## vps-34 Phosphatidylinositol 3-kinase catalytic subunit type 3, Caenorhabditis elegans

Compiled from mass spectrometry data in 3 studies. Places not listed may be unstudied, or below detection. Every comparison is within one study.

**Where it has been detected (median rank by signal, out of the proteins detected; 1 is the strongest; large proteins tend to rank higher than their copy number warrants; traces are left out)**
- young adult: #1900 of 4900 (1 study)

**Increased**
- day 6 vs day 0, wild type [insoluble protein aggregates from Caenorhabditis elegans]: 2.1x (n=3)
- added Sip1 vs no added chaperone [soluble fraction of lysate from non-synchronized hsp-17 deletion Caenorhabditis elegans heated at 37 °C]: 1.9x (n=4)